## Phytol

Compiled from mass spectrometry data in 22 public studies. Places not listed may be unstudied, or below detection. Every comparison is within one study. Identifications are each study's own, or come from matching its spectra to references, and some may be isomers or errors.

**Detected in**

- leaf (Arabidopsis thaliana)	2 studies
- leaf (Lactuca sativa)	2 studies
- cultured cells (Acinetobacter johnsonii)	1 study
- cultured cells (Acinetobacter radioresistens)	1 study
- seedling (Arabidopsis thaliana)	1 study
- shoot (Arabidopsis thaliana)	1 study
- seedling shoots (Arabidopsis thaliana)	1 study
- inflorescence (Arabidopsis thaliana)	1 study
- root (Arabidopsis thaliana)	1 study
- cultured cells (Auxenochlorella protothecoides)	1 study
- hypocotyl explant (Brassica napus)	1 study
- cultured cells (Chlamydomonas reinhardtii)	1 study
- feces (Homo sapiens)	1 study
- cultured cells (Microchloropsis gaditana)	1 study
- feces (Mus musculus)	1 study
- cecal contents (Mus musculus with Bacteroides thetaiotaomicron with Clostridium sporogenes with Escherichia coli)	1 study
- cecal contents (Mus musculus with Bacteroides thetaiotaomicron with Clostridium sporogenes with Escherichia coli with Clostridioides difficile)	1 study
- leaf (Nicotiana tabacum)	1 study
- leaf (Nicotiana tabacum with Cucumber mosaic virus)	1 study
- leaf (Oryza sativa)	1 study
- grain (Oryza sativa)	1 study
- whole plant (Oryza sativa)	1 study
- leaf (Panicum maximum)	1 study
- ovary (Solanum lycopersicum)	1 study
- root (Thesium chinense)	1 study
- haustorium (Thesium chinense)	1 study

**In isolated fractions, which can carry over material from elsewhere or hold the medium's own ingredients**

- cultured cells, culture medium (Acinetobacter johnsonii)	1 study
- cultured cells, culture medium (Acinetobacter radioresistens)	1 study

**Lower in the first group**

- M-CMV infection (white chlorosis stage) vs uninfected control, in leaves of Nicotiana tabacum (White Burley) plants: 3.3× (n=4)
- elevated temperature (+2 C) vs ambient temperature, 30 days, in leaves of field-grown Panicum maximum plants: 4× (n=4)